## Quinone-dependent D-lactate dehydrogenase (dld), Escherichia coli

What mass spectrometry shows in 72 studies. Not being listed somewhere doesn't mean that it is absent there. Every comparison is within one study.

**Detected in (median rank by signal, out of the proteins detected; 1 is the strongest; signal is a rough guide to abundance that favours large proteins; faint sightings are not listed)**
  cultured cells (Escherichia coli with Piromyces finnis) — rank 320 of 1600 (1 study)
  cultured cells (Escherichia coli with Escherichia virus T7) — rank 540 of 2700 (1 study)
  cultured cells — rank 490 of 1800 (60 studies, middle half 330 to 650)
  biofilm — rank 550 of 2100 (2 studies, 440 to 670)
  cultured cells (Escherichia coli with Escherichia phage hildybeyeler) — rank 700 of 2400 (1 study)
  cultured cells (Escherichia coli with Eggerthella lenta) — rank 680 of 1300 (1 study)
  adhered cells — rank 620 of 1000 (1 study)

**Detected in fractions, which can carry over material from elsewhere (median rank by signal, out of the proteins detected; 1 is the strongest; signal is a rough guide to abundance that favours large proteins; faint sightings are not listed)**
  cultured cells, membrane vesicles, gradient fraction 3 — rank 34 of 1600 (1 study)
  cultured cells, membrane vesicles, gradient fraction 2 — rank 31 of 760 (1 study)
  cultured cells, membrane vesicles, gradient fraction 4 — rank 63 of 2000 (1 study)
  cultured cells, membrane vesicles, gradient fraction 5 — rank 110 of 2000 (1 study)
  cultured cells, membranes — rank 120 of 1600 (2 studies, 120 to 130)
  cultured cells, Tris/Triton X-100-soluble fraction — rank 93 of 820 (1 study)
  cultured cells, membrane vesicles, gradient fraction 11 — rank 140 of 1900 (1 study)
  cultured cells, membrane vesicles, gradient fraction 6 — rank 160 of 2000 (1 study)
  cultured cells, membrane vesicles, gradient fraction 7 — rank 200 of 2000 (1 study)
  cultured cells, insoluble fraction — rank 290 of 2200 (1 study)
  cultured cells, membrane vesicles, gradient fraction 8 — rank 300 of 2000 (1 study)
  cultured cells, protein aggregates — rank 530 of 2400 (1 study)
  cultured cells, soluble fraction — rank 530 of 2100 (1 study)

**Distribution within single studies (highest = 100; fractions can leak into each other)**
  fractions of cultured cells: membrane vesicles, gradient fraction 3 100, membrane vesicles, gradient fraction 2 89, membrane vesicles, gradient fraction 4 77, membrane vesicles, gradient fraction 5 48, down to membrane vesicles 20
  fractions of cultured cells: Tris/Triton X-100-soluble fraction 100, Tris-soluble fraction 1, Tris/SDS-soluble fraction 1

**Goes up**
  Escherichia coli K-12 MG1655 cells | L31 deletion vs wild type | 1.9x (n=3)
  uropathogenic Escherichia coli CFT073 cells grown in MOPS glucose minimal medium | fur deletion vs wild type, anaerobic growth | 1.6x (n=3)
  Escherichia coli BW25113 cells grown anaerobically in LB with nitrate | mnmA deletion vs wild type | 1.6x (n=3)
  engineered formatotrophic Escherichia coli K4 strains carrying the mevalonate pathway plasmid | evolved K4Me2 vs K4e parental strain, during mevalonate production | 2x (n=4)
  engineered formatotrophic Escherichia coli K4 strains | K4M* strain vs K4e parental strain | 2.2x (n=3)
  engineered formatotrophic Escherichia coli K4 strains | evolved K4Me1 vs K4e parental strain | 2.3x (n=3)
  engineered formatotrophic Escherichia coli K4 strains | evolved K4Me2 vs K4e parental strain | 2.4x (n=3)

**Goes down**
  Escherichia coli K-12 cells growing in LB | 90 min outgrowth vs stationary phase (0 min) | 2.7x (n=2)
  Escherichia coli K-12 cultures | reduced CM-AMP1 (sub-lethal) vs untreated | 1.7x (n=5)
  Escherichia coli ATCC 25922 grown to early stationary phase in Mueller-Hinton broth | nitroxoline-resistant mutant M1 vs wild type | 1.5x (n=4)
  Escherichia coli ATCC 25922 grown to early stationary phase in Mueller-Hinton broth | nitroxoline-resistant mutant M7 vs wild type | 1.5x (n=4)
  Escherichia coli ATCC 25922 grown to early stationary phase in Mueller-Hinton broth | nitroxoline-resistant mutant M10 vs wild type | 2.4x (n=4)
  Escherichia coli ATCC 25922 cells grown in LB to early stationary phase | corramycin (0.125x MIC) vs DMSO | 2.1x (n=4)
  Escherichia coli BW25113 cells grown in M9 minimal medium | glucose plus casamino acids vs glucose only, wild type | 2x (n=3)
  Escherichia coli BW25113 cells grown in M9 minimal medium | glucose plus casamino acids vs glucose only, argR deletion | 1.8x (n=3)
  Escherichia coli cells grown in M9 minimal medium | glucose plus casamino acids vs glucose only, strain LY177 | 1.8x (n=3)

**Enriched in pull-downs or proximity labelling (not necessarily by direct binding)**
  pull-downs from Escherichia coli MG1655 lysate with immobilized DXPS-ABP 1 adducts | DXPS-ABP 1 adduct pull-down vs biotin control | 2.2x (n=3, technical repeats)

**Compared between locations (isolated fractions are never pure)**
  Escherichia coli K-12 MG1655 cells grown in LB to early stationary phase | Tris/Triton X-100-soluble fraction vs Tris-soluble fraction | 98x higher (n=3)